Selected phospholipids and acylcarnitines in cultured healthy human knee chondrocytes (reversed-phase QTOF, positive mode)

Chondrocytes from femoral condyle and tibial plateau cartilage of healthy donors were cultured and extracted for lipid analysis. A small targeted panel was measured. It covered phosphatidylcholines, lysophosphatidylcholines and lysophosphatidylethanolamines, plus long-chain acylcarnitines, which are the form in which fatty acids enter mitochondria for β-oxidation. The study links osteoarthritis to altered fatty acid synthesis and oxidation in chondrocytes.

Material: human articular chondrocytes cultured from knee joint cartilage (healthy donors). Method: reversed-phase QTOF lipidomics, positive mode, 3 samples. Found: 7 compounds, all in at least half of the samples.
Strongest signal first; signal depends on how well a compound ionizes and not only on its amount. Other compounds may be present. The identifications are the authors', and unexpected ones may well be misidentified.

| Rank | Molecule |
| --- | --- |
| 1 | LPC 16:0 |
| 2 | PC 16:0_18:1 |
| 3 | LPC 18:0 |
| 4 | CAR 18:1 |
| 5 | PC 36:3 |
| 6 | LPE 18:0 |
| 7 | LPE 16:0 |

Saturated lysophosphatidylcholines (16:0 and 18:0) and PC 16:0_18:1 give the largest signals. The oleoyl acylcarnitine CAR 18:1 is readily detected. Lysophospholipids ionize well in positive mode, so their prominence need not mean they outweigh intact phosphatidylcholines.